# Os04g0386600 – OSJNBa0044M19.9 protein in Oryza sativa

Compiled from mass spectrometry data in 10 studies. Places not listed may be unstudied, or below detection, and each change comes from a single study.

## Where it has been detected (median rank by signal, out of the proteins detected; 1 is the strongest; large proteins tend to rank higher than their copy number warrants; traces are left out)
- shoot (Oryza sativa with Rhizoctonia solani)  rank 220 of 4300 (1 study)
- shoot  rank 220 of 4300 (1 study)
- seedling  rank 270 of 4200 (1 study)
- seed  rank 330 of 6000 (1 study)
- leaf  rank 550 of 6800 (6 studies, 160 to 780)
- leaf (Oryza sativa with Schizotetranychus oryzae)  rank 220 of 510 (1 study)
- cultured cells  rank 1100 of 1900 (1 study)

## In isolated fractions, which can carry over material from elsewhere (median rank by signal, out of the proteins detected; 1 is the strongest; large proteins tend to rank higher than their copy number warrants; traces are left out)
- shoot, extracellular vesicles  rank 430 of 3900 (1 study)
- mature grain, starch granules  rank 250 of 1200 (1 study)
- shoot, extracellular vesicles (Oryza sativa with Rhizoctonia solani)  rank 520 of 3300 (1 study)